## Pseudomonas aeruginosa Uncharacterized protein (PA14_22190)

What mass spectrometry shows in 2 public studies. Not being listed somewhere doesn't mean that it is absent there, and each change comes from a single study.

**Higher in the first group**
* Pseudomonas aeruginosa UCBPP-PA14 cells in MOPS minimal medium; transition to carbon starvation (immediately after switch) vs 48 h nitrogen starvation: 2.8× (n=4)
* Pseudomonas aeruginosa UCBPP-PA14 cells in MOPS minimal medium; nutrient-replete growth vs 48 h nitrogen starvation: 18× (n=4)

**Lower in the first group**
* Pseudomonas aeruginosa PA14 liquid cultures; 6 h vs 1 h of growth: 3.3× (n=4)
* Pseudomonas aeruginosa PA14 liquid cultures; 10 h vs 1 h of growth: 3.7× (n=4)